Title: PA0653, OsmC family protein in Pseudomonas aeruginosa [G3XDA4]

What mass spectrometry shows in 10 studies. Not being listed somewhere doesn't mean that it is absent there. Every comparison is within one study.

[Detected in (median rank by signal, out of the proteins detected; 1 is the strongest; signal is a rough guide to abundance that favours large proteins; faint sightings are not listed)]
• cultured cells (Pseudomonas aeruginosa with Pseudomonas phage WCHPA-P1)	rank 540 of 3400 (1 study)
• cultured cells (Pseudomonas aeruginosa with Pseudomonas phage phiKZ)	rank 1100 of 3000 (2 studies, 420 to 1800)
• cultured cells	rank 1200 of 3300 (7 studies, 560 to 1800)
• intracellular in epithelial cells (Pseudomonas aeruginosa with Homo sapiens)	rank 2500 of 4200 (1 study)

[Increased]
• hydrogen peroxide (2 h) vs untreated 2 h control [Pseudomonas aeruginosa clinical isolate LESB58 grown in cation-adjusted Mueller-Hinton broth]: 1.6-fold (n=4)
• oxaborole-resistant mutant 5 vs wild type [Pseudomonas aeruginosa cultured in LB medium to early stationary phase]: quantified only in Mutant 5 (n=4)
• oxaborole-resistant mutant 7 vs wild type [Pseudomonas aeruginosa cultured in LB medium to early stationary phase]: quantified only in Mutant 7 (n=4)
• oxaborole-resistant mutant 11 vs wild type [Pseudomonas aeruginosa cultured in LB medium to early stationary phase]: quantified only in Mutant 11 (n=4)
• 10 µM D3 vs DMSO [Pseudomonas aeruginosa PAO1 cells]: 1.9-fold (n=4)

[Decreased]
• carbenicillin (4 h) vs untreated 4 h control [Pseudomonas aeruginosa clinical isolate LESB58 grown in cation-adjusted Mueller-Hinton broth]: 1.7-fold (n=4)